Title: CRTISO (Prolycopene isomerase, chloroplastic) in Arabidopsis thaliana

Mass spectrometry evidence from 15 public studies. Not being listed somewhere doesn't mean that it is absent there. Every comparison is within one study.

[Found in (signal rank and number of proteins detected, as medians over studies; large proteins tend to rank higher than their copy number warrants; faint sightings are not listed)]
- leaf; #2100 of 3100 (1 study)
- seedling; #2800 of 4800 (6 studies, 2400 to 4300)
- shoot; #3000 of 4400 (3 studies, 2400 to 3300)
- whole plant; #3200 of 4600 (3 studies, 2500 to 5300)

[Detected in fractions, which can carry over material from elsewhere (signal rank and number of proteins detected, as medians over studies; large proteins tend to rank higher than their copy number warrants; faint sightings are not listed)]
- shoot, thylakoids; #690 of 2600 (1 study)
- chloroplasts; #990 of 3700 (1 study)

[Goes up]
- Arabidopsis thaliana Col-0 plants; carbon starvation vs control with carbon: 1.7-fold (n=4)

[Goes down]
- seeds of Arabidopsis thaliana accession Cvi-0 vs seeds of Arabidopsis thaliana accession Col-0; Cvi-0 vs Col-0, imbibed seeds, monosomal fraction: 3.4-fold (n=3)
- Arabidopsis thaliana Col-0 plants; nitrogen starvation vs control with nitrogen: 5.7-fold (n=4)
- Arabidopsis thaliana plants; nitrogen starvation vs control with nitrogen, in atg5 knockout: 28-fold (n=4)
- Arabidopsis thaliana plants; nitrogen starvation vs control with nitrogen, in atg7 knockout: 15-fold (n=4)
- Arabidopsis thaliana plants; nitrogen starvation vs control with nitrogen, in atg8 nine-gene mutant: quantified only in atg8 control (n=4)